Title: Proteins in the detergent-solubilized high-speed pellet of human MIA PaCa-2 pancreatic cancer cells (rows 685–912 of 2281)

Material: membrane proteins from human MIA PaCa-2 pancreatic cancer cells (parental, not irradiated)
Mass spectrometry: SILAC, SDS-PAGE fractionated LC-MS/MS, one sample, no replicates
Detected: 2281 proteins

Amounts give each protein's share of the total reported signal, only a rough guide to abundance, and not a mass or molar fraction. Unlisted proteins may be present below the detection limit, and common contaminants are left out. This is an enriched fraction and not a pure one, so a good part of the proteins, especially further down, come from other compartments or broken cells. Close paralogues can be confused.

ABCF2 (ATP-binding cassette sub-family F member 2): 0.019%; DNAJC9 (DnaJ homolog subfamily C member 9): 0.019%, usual location: nucleus and cytoplasm; G3BP2 (Ras GTPase-activating protein-binding protein 2): 0.018%, usual location: cytoplasm and stress granule; EXOSC4 (Exosome complex component RRP41): 0.018%, usual location: cytoplasm and nucleus; RPS15 (Small ribosomal subunit protein uS19): 0.018%, usual location: cytoplasm; TTC1 (Tetratricopeptide repeat protein 1): 0.018%; VRK1 (Serine/threonine-protein kinase VRK1): 0.018%, usual location: nucleus and cytoplasm; ATP1B3 (Sodium/potassium-transporting ATPase subunit beta-3): 0.018%, usual location: apical cell membrane and basolateral cell membrane; U2AF2 (Splicing factor U2AF 65 kDa subunit): 0.018%, usual location: nucleus; FTH1 (Ferritin heavy chain): 0.018%, usual location: cytoplasm and lysosome; RANBP1 (Ran-specific GTPase-activating protein): 0.018%; POLR2E (DNA-directed RNA polymerases I, II, and III subunit RPABC1): 0.018%, usual location: nucleus and nucleolus; PSAP (Prosaposin): 0.018%, usual location: lysosome and secreted; PRKCSH (Glucosidase 2 subunit beta): 0.018%, usual location: endoplasmic reticulum; DDX23 (Probable ATP-dependent RNA helicase DDX23): 0.018%, usual location: nucleus and chromosome; ATP2A2 (Sarcoplasmic/endoplasmic reticulum calcium ATPase 2): 0.018%, usual location: endoplasmic reticulum and sarcoplasmic reticulum membrane; CAPN2 (Calpain-2 catalytic subunit): 0.018%, usual location: cytoplasm and cell membrane; TMED10 (Transmembrane emp24 domain-containing protein 10): 0.018%, usual location: endoplasmic reticulum and Golgi; GPD2 (Glycerol-3-phosphate dehydrogenase, mitochondrial): 0.018%, usual location: mitochondrion; MAGOHB (Protein mago nashi homolog 2): 0.018%, usual location: nucleus; SAP18 (Histone deacetylase complex subunit SAP18): 0.018%, usual location: nucleus and cytoplasm; MRPL9 (Large ribosomal subunit protein bL9m): 0.018%, usual location: mitochondrion; TRAP1 (Heat shock protein 75 kDa, mitochondrial): 0.018%, usual location: mitochondrion; COPE (Coatomer subunit epsilon): 0.018%, usual location: cytoplasm and Golgi; USP14 (Ubiquitin carboxyl-terminal hydrolase 14): 0.017%, usual location: cytoplasm and cell membrane; NAPA (Alpha-soluble NSF attachment protein): 0.017%, usual location: cell membrane; BAG2 (BAG family molecular chaperone regulator 2): 0.017%; AK2 (Adenylate kinase 2, mitochondrial): 0.017%, usual location: mitochondrion; SNRNP40 (U5 small nuclear ribonucleoprotein 40 kDa protein): 0.017%, usual location: nucleus.
CYB5B (Cytochrome b5 type B): 0.017%, usual location: mitochondrion; PSME2 (Proteasome activator complex subunit 2): 0.017%; EBNA1BP2 (Probable rRNA-processing protein EBP2): 0.017%, usual location: nucleus and nucleolus; PDIA4 (Protein disulfide-isomerase A4): 0.017%, usual location: endoplasmic reticulum and melanosome; EIF4A2 (Eukaryotic initiation factor 4A-II): 0.017%; NCLN (BOS complex subunit NCLN): 0.017%, usual location: endoplasmic reticulum; NSUN2 (RNA cytosine C(5)-methyltransferase NSUN2): 0.017%, usual location: nucleus and nucleolus; CYCS (Cytochrome c): 0.017%, usual location: mitochondrion; COX4I1 (Cytochrome c oxidase subunit 4 isoform 1, mitochondrial): 0.017%, usual location: mitochondrion; CAPN1 (Calpain-1 catalytic subunit): 0.017%, usual location: cytoplasm and cell membrane; IGF2BP2 (Insulin-like growth factor 2 mRNA-binding protein 2): 0.017%, usual location: nucleus and cytoplasm; CPNE3 (Copine-3): 0.017%, usual location: nucleus and cytoplasm; MRPL4 (Large ribosomal subunit protein uL4m): 0.017%, usual location: mitochondrion; RRP15 (RRP15-like protein): 0.017%; PTGES2 (Prostaglandin E synthase 2): 0.017%, usual location: Golgi and cytoplasm; CYP51A1 (Lanosterol 14-alpha demethylase): 0.017%, usual location: endoplasmic reticulum and microsome membrane; RTN3 (Reticulon-3): 0.017%, usual location: endoplasmic reticulum and Golgi; BAZ1B (Tyrosine-protein kinase BAZ1B): 0.017%, usual location: nucleus; MRPS35 (Small ribosomal subunit protein mS35): 0.017%, usual location: mitochondrion; GDI2 (Rab GDP dissociation inhibitor beta): 0.017%, usual location: cytoplasm and membrane; HSD17B4 (Peroxisomal multifunctional enzyme type 2): 0.017%, usual location: peroxisome; EEF1B2 (Elongation factor 1-beta): 0.017%; DDX27 (Probable ATP-dependent RNA helicase DDX27): 0.017%, usual location: nucleus and nucleolus; NCBP1 (Nuclear cap-binding protein subunit 1): 0.016%, usual location: nucleus and cytoplasm; CKAP5 (Cytoskeleton-associated protein 5): 0.016%, usual location: cytoplasm and cytoskeleton; PDCD11 (Protein RRP5 homolog): 0.016%, usual location: nucleus and nucleolus; VPS26A (Vacuolar protein sorting-associated protein 26A): 0.016%, usual location: cytoplasm and endosome membrane; TRIP12 (E3 ubiquitin-protein ligase TRIP12): 0.016%, usual location: nucleus and nucleoplasm; PRMT1 (Protein arginine N-methyltransferase 1): 0.016%, usual location: nucleus and nucleoplasm.
PGK1 (Phosphoglycerate kinase 1): 0.016%, usual location: cytoplasm and cytosol; FH (Fumarate hydratase, mitochondrial): 0.016%, usual location: mitochondrion and cytoplasm; URB1 (Nucleolar pre-ribosomal-associated protein 1): 0.016%, usual location: nucleus and nucleolus; ECI2 (Enoyl-CoA delta isomerase 2): 0.016%, usual location: mitochondrion and peroxisome; COPS6 (COP9 signalosome complex subunit 6): 0.016%, usual location: nucleus and cytoplasm; RAE1 (mRNA export factor RAE1): 0.016%, usual location: cytoplasm and nucleus; PDS5A (Sister chromatid cohesion protein PDS5 homolog A): 0.016%, usual location: nucleus; RCC1 (Regulator of chromosome condensation): 0.016%, usual location: nucleus and chromosome; SRSF10 (Serine/arginine-rich splicing factor 10): 0.016%, usual location: nucleus and cytoplasm; MKI67 (Proliferation marker protein Ki-67): 0.016%, usual location: chromosome and nucleus; PNPT1 (Polyribonucleotide nucleotidyltransferase 1, mitochondrial): 0.016%, usual location: cytoplasm and mitochondrion; SNRPC (U1 small nuclear ribonucleoprotein C): 0.016%, usual location: nucleus; LAS1L (Ribosomal biogenesis protein LAS1L): 0.016%, usual location: nucleus and nucleolus; KIF5B (Kinesin-1 heavy chain): 0.015%, usual location: cytoplasm and cytoskeleton; SLC25A11 (Mitochondrial 2-oxoglutarate/malate carrier protein): 0.015%, usual location: mitochondrion; ANP32A/ANP32D/ANP32CP (Acidic leucine-rich nuclear phosphoprotein 32 family member A): 0.015%, usual location: nucleus and cytoplasm; BCAS2 (Pre-mRNA-splicing factor SPF27): 0.015%, usual location: nucleus and nucleolus; POLR1C (DNA-directed RNA polymerases I and III subunit RPAC1): 0.015%, usual location: nucleus and nucleolus; UHRF1 (E3 ubiquitin-protein ligase UHRF1): 0.015%, usual location: nucleus; MAP2K2 (Dual specificity mitogen-activated protein kinase kinase 2): 0.015%, usual location: cytoplasm and membrane; PLOD3 (Multifunctional procollagen lysine hydroxylase and glycosyltransferase LH3): 0.015%, usual location: rough endoplasmic reticulum and endoplasmic reticulum; CCAR2 (Cell cycle and apoptosis regulator protein 2): 0.015%, usual location: nucleus and cytoplasm; GNAI2 (Guanine nucleotide-binding protein G(i) subunit alpha-2): 0.015%, usual location: cytoplasm and cytoskeleton; SNRPD1 (Small nuclear ribonucleoprotein Sm D1): 0.015%, usual location: cytoplasm and cytosol; HMGB3 (High mobility group protein B3): 0.015%, usual location: nucleus and chromosome; DARS2 (Aspartate--tRNA ligase, mitochondrial): 0.015%, usual location: mitochondrion; RFC5 (Replication factor C subunit 5): 0.015%, usual location: nucleus; HPCAL1/HPCA/NCALD (Hippocalcin-like protein 1): 0.015%, usual location: membrane; SCFD1 (Sec1 family domain-containing protein 1): 0.015%, usual location: cytoplasm and endoplasmic reticulum.
LUC7L3 (Luc7-like protein 3): 0.015%, usual location: nucleus; ATP5MK (ATP synthase F(0) complex subunit k, mitochondrial): 0.015%, usual location: mitochondrion; GNL3 (Guanine nucleotide-binding protein-like 3): 0.015%, usual location: nucleus and nucleolus; LUC7L2 (Putative RNA-binding protein Luc7-like 2): 0.015%, usual location: nucleus and nucleoplasm; RFC2 (Replication factor C subunit 2): 0.015%, usual location: nucleus; CHP1 (Calcineurin B homologous protein 1): 0.015%, usual location: nucleus and cytoplasm; ATP6V1E1 (V-type proton ATPase subunit E 1): 0.015%, usual location: apical cell membrane and cytoplasmic vesicle; MRPL15 (Large ribosomal subunit protein uL15m): 0.015%, usual location: mitochondrion; S100A10 (Protein S100-A10): 0.015%; MRPL44 (Large ribosomal subunit protein mL44): 0.015%, usual location: mitochondrion; PRPF40A (Pre-mRNA-processing factor 40 homolog A): 0.015%, usual location: nucleus; MAT2A (S-adenosylmethionine synthase isoform type-2): 0.015%; USO1 (General vesicular transport factor p115): 0.015%, usual location: cytoplasm and cytosol; IPO9 (Importin-9): 0.015%, usual location: cytoplasm and nucleus; RPF2 (Ribosome production factor 2 homolog): 0.015%, usual location: nucleus and nucleolus; EIF4H (Eukaryotic translation initiation factor 4H): 0.014%, usual location: cytoplasm and perinuclear region; ATP5MG (ATP synthase F(0) complex subunit g, mitochondrial): 0.014%, usual location: mitochondrion; NUP93 (Nuclear pore complex protein Nup93): 0.014%, usual location: nucleus and nuclear pore complex; REEP5 (Receptor expression-enhancing protein 5): 0.014%, usual location: endoplasmic reticulum and sarcoplasmic reticulum membrane; SF3B5 (Splicing factor 3B subunit 5): 0.014%, usual location: nucleus; MAT2B (Methionine adenosyltransferase 2 subunit beta): 0.014%; CAPZB (F-actin-capping protein subunit beta): 0.014%, usual location: cytoplasm and cytoskeleton; DNM2/DNM1 (Dynamin-2): 0.014%, usual location: cytoplasm and cytoskeleton; RAP2B (Ras-related protein Rap-2b): 0.014%, usual location: recycling endosome membrane; LSS (Lanosterol synthase): 0.014%, usual location: endoplasmic reticulum; ECH1 (Delta(3,5)-Delta(2,4)-dienoyl-CoA isomerase, mitochondrial): 0.014%, usual location: mitochondrion and peroxisome; TRIP13 (Pachytene checkpoint protein 2 homolog): 0.014%; HEATR1 (HEAT repeat-containing protein 1): 0.014%, usual location: nucleus and nucleolus; SMARCA1 (SWI/SNF-related matrix-associated actin-dependent regulator of chromatin subfamily A member 1): 0.014%, usual location: nucleus and chromosome.
SNRPB2 (U2 small nuclear ribonucleoprotein B''): 0.014%, usual location: nucleus; ARF1/ARF3 (ADP-ribosylation factor 1): 0.014%, usual location: Golgi and synapse; SNRPE (Small nuclear ribonucleoprotein E): 0.014%, usual location: cytoplasm and cytosol; UBTF (Nucleolar transcription factor 1): 0.014%, usual location: nucleus and nucleolus; GNA11 (Guanine nucleotide-binding protein subunit alpha-11): 0.014%, usual location: cell membrane and cytoplasm; ITGA3 (Integrin alpha-3): 0.014%, usual location: cell membrane and cell projection; DNAJA3 (DnaJ homolog subfamily A member 3, mitochondrial): 0.014%, usual location: mitochondrion and cytoplasm; WDR43 (WD repeat-containing protein 43): 0.014%, usual location: nucleus and nucleolus; IKBIP (Inhibitor of nuclear factor kappa-B kinase-interacting protein): 0.014%, usual location: endoplasmic reticulum; RAB10 (Ras-related protein Rab-10): 0.013%, usual location: cytoplasmic vesicle membrane and Golgi; ABCF1 (ATP-binding cassette sub-family F member 1): 0.013%, usual location: cytoplasm and nucleus; SRI (Sorcin): 0.013%, usual location: cytoplasm and sarcoplasmic reticulum membrane; AP3B1 (AP-3 complex subunit beta-1): 0.013%, usual location: cytoplasmic vesicle and clathrin-coated vesicle membrane; DYNC1I2 (Cytoplasmic dynein 1 intermediate chain 2): 0.013%, usual location: cytoplasm and cytoskeleton; RBM8A (RNA-binding protein 8A): 0.013%, usual location: nucleus and cytoplasm; SF3A1 (Splicing factor 3A subunit 1): 0.013%, usual location: nucleus; H1-0 (Histone H1.0): 0.013%, usual location: nucleus and chromosome; TPM4 (Tropomyosin alpha-4 chain): 0.013%, usual location: cytoplasm and cytoskeleton; RBM14 (RNA-binding protein 14): 0.013%, usual location: nucleus and nucleolus; NOC4L (Nucleolar complex protein 4 homolog): 0.013%, usual location: nucleus and nucleolus; GSTK1 (Glutathione S-transferase kappa 1): 0.013%, usual location: peroxisome; PSIP1 (PC4 and SFRS1-interacting protein): 0.013%, usual location: nucleus; PRNP (Major prion protein): 0.013%, usual location: cell membrane and Golgi; SLC16A1 (Monocarboxylate transporter 1): 0.013%, usual location: cell membrane and basolateral cell membrane; ATP5MF (ATP synthase F(0) complex subunit f, mitochondrial): 0.013%, usual location: mitochondrion; RECQL (ATP-dependent DNA helicase Q1): 0.013%, usual location: nucleus; DNAJC7 (DnaJ homolog subfamily C member 7): 0.013%, usual location: cytoplasm and nucleus; HCCS (Holocytochrome c-type synthase): 0.013%, usual location: mitochondrion and membrane; EGFR (Epidermal growth factor receptor): 0.013%, usual location: cell membrane and endoplasmic reticulum.
BOP1 (Ribosome biogenesis protein BOP1): 0.013%, usual location: nucleus and nucleolus; PGAM1 (Phosphoglycerate mutase 1): 0.013%; RRP1 (Ribosomal RNA processing protein 1 homolog A): 0.013%, usual location: nucleus and nucleolus; CLIC1 (Chloride intracellular channel protein 1): 0.013%, usual location: nucleus and cytoplasm; EDF1 (Endothelial differentiation-related factor 1): 0.013%, usual location: cytoplasm and nucleus; RPL30 (Large ribosomal subunit protein eL30): 0.013%, usual location: cytoplasm; MTX2 (Metaxin-2): 0.013%, usual location: mitochondrion; DIAPH1 (Protein diaphanous homolog 1): 0.013%, usual location: cell membrane and cell projection; GNA13 (Guanine nucleotide-binding protein subunit alpha-13): 0.013%, usual location: cell membrane and melanosome; TXNRD1 (Thioredoxin reductase 1, cytoplasmic): 0.013%, usual location: cytoplasm and nucleus; TSN (Translin): 0.013%, usual location: cytoplasm and nucleus; RCL1 (RNA 3'-terminal phosphate cyclase-like protein): 0.013%, usual location: nucleus and nucleolus; VAMP3/VAMP2 (Vesicle-associated membrane protein 3): 0.013%, usual location: early endosome membrane and recycling endosome membrane; TMX3 (Protein disulfide-isomerase TMX3): 0.013%, usual location: endoplasmic reticulum; DYNLL1 (Dynein light chain 1, cytoplasmic): 0.013%, usual location: cytoplasm and cytoskeleton; SEC61B (Protein transport protein Sec61 subunit beta): 0.013%, usual location: endoplasmic reticulum; DDX18 (ATP-dependent RNA helicase DDX18): 0.013%, usual location: nucleus and nucleolus; MRPL38 (Large ribosomal subunit protein mL38): 0.012%, usual location: mitochondrion; PPP1CC (Serine/threonine-protein phosphatase PP1-gamma catalytic subunit): 0.012%, usual location: cytoplasm and nucleus; CDO1 (Cysteine dioxygenase type 1): 0.012%; ARPC4 (Actin-related protein 2/3 complex subunit 4): 0.012%, usual location: cytoplasm and cytoskeleton; ATP5PF (ATP synthase peripheral stalk subunit F6, mitochondrial): 0.012%, usual location: mitochondrion; HEXB (Beta-hexosaminidase subunit beta): 0.012%, usual location: lysosome and cytoplasmic vesicle; UPF1 (Regulator of nonsense transcripts 1): 0.012%, usual location: cytoplasm and p-body; YARS1 (Tyrosine--tRNA ligase, cytoplasmic): 0.012%, usual location: cytoplasm and nucleus; XPO5 (Exportin-5): 0.012%, usual location: nucleus and cytoplasm; NDUFS1 (NADH-ubiquinone oxidoreductase 75 kDa subunit, mitochondrial): 0.012%, usual location: mitochondrion; PNO1 (RNA-binding protein PNO1): 0.012%, usual location: nucleus and nucleolus; PYGL (Glycogen phosphorylase, liver form): 0.012%, usual location: cytoplasm and cytosol.
SAMM50 (Sorting and assembly machinery component 50 homolog): 0.012%, usual location: mitochondrion and cytoplasm; DNAAF5 (Dynein axonemal assembly factor 5): 0.012%, usual location: cytoplasm and dynein axonemal particle; SEPTIN9 (Septin-9): 0.012%, usual location: cytoplasm and cytoskeleton; GRB2 (Growth factor receptor-bound protein 2): 0.012%, usual location: nucleus and cytoplasm; ATP1B1 (Sodium/potassium-transporting ATPase subunit beta-1): 0.012%, usual location: cell membrane and apical cell membrane; MRPS26 (Small ribosomal subunit protein mS26): 0.012%, usual location: mitochondrion; SSR4 (Translocon-associated protein subunit delta): 0.012%, usual location: endoplasmic reticulum; PNPLA6 (Patatin-like phospholipase domain-containing protein 6): 0.012%, usual location: endoplasmic reticulum; LYAR (Cell growth-regulating nucleolar protein): 0.012%, usual location: nucleus and nucleolus; SCP2 (Sterol carrier protein 2): 0.012%, usual location: peroxisome and cytoplasm; ECE1 (Endothelin-converting enzyme 1): 0.012%, usual location: cell membrane; CSTF1 (Cleavage stimulation factor subunit 1): 0.012%, usual location: nucleus; ECPAS (Proteasome adapter and scaffold protein ECM29): 0.012%, usual location: endoplasmic reticulum and endosome; RAB18 (Ras-related protein Rab-18): 0.012%, usual location: endoplasmic reticulum and Golgi; LIN7C/LIN7A (Protein lin-7 homolog C): 0.012%, usual location: cell membrane and basolateral cell membrane; GARS1 (Glycine--tRNA ligase): 0.012%, usual location: cytoplasm and cell projection; TSR1 (Pre-rRNA-processing protein TSR1 homolog): 0.012%, usual location: nucleus and nucleolus; DYNLRB1/DYNLRB2 (Dynein light chain roadblock-type 1): 0.012%, usual location: cytoplasm and cytoskeleton; SRP54 (Signal recognition particle subunit SRP54): 0.012%, usual location: nucleus and cytoplasm; SEC63 (Translocation protein SEC63 homolog): 0.012%, usual location: endoplasmic reticulum; EIF1/EIF1B (Eukaryotic translation initiation factor 1): 0.012%, usual location: cytoplasm; KRR1 (KRR1 small subunit processome component homolog): 0.012%, usual location: nucleus and nucleolus; ERLIN2 (Erlin-2): 0.012%, usual location: endoplasmic reticulum; SARS1 (Serine--tRNA ligase, cytoplasmic): 0.012%, usual location: cytoplasm and nucleus; DNAJC19 (Mitochondrial import inner membrane translocase subunit TIM14): 0.012%, usual location: mitochondrion; STAU1 (Double-stranded RNA-binding protein Staufen homolog 1): 0.012%, usual location: cytoplasm and rough endoplasmic reticulum; TAGLN2 (Transgelin-2): 0.012%; ADRM1 (Proteasomal ubiquitin receptor ADRM1): 0.012%, usual location: cytoplasm and nucleus; CCDC124 (Coiled-coil domain-containing protein 124): 0.012%, usual location: cytoplasm and cytoskeleton.
DPM1 (Dolichol-phosphate mannosyltransferase subunit 1): 0.012%, usual location: endoplasmic reticulum; MRPS31 (Small ribosomal subunit protein mS31): 0.012%, usual location: mitochondrion; IPO4 (Importin-4): 0.011%, usual location: cytoplasm and nucleus; HNRNPUL1 (Heterogeneous nuclear ribonucleoprotein U-like protein 1): 0.011%, usual location: nucleus; EIF6 (Eukaryotic translation initiation factor 6): 0.011%, usual location: cytoplasm and nucleus; RAB21 (Ras-related protein Rab-21): 0.011%, usual location: endoplasmic reticulum and Golgi; ACOT9 (Acyl-coenzyme A thioesterase 9, mitochondrial): 0.011%, usual location: mitochondrion; TARDBP (TAR DNA-binding protein 43): 0.011%, usual location: nucleus and cytoplasm; FTSJ3 (pre-rRNA 2'-O-ribose RNA methyltransferase FTSJ3): 0.011%, usual location: nucleus and nucleolus; DAD1 (Dolichyl-diphosphooligosaccharide--protein glycosyltransferase subunit DAD1): 0.011%, usual location: endoplasmic reticulum; OCIAD1 (OCIA domain-containing protein 1): 0.011%, usual location: endosome; GAR1 (H/ACA ribonucleoprotein complex subunit 1): 0.011%, usual location: nucleus and nucleolus; RBM28 (RNA-binding protein 28): 0.011%, usual location: nucleus and nucleolus; SAFB (Scaffold attachment factor B1): 0.011%, usual location: nucleus; PDCL3 (Phosducin-like protein 3): 0.011%, usual location: cytoplasm and perinuclear region; MT-CO2 (Cytochrome c oxidase subunit 2): 0.011%, usual location: mitochondrion; EXOSC3 (Exosome complex component RRP40): 0.011%, usual location: cytoplasm and nucleus; SLC1A5 (Neutral amino acid transporter B(0)): 0.011%, usual location: cell membrane and melanosome; GNL2 (Nucleolar GTP-binding protein 2): 0.011%, usual location: nucleus and nucleolus; OXA1L (Mitochondrial inner membrane protein OXA1L): 0.011%, usual location: mitochondrion; CTNNBL1 (Beta-catenin-like protein 1): 0.011%, usual location: nucleus and cytoplasm; SART3 (Spliceosome associated factor 3, U4/U6 recycling protein): 0.011%, usual location: nucleus and nucleoplasm; RAB14 (Ras-related protein Rab-14): 0.011%, usual location: recycling endosome and early endosome membrane; CLTB (Clathrin light chain B): 0.011%, usual location: cytoplasmic vesicle membrane and membrane; PYCR2 (Pyrroline-5-carboxylate reductase 2): 0.011%, usual location: cytoplasm and mitochondrion.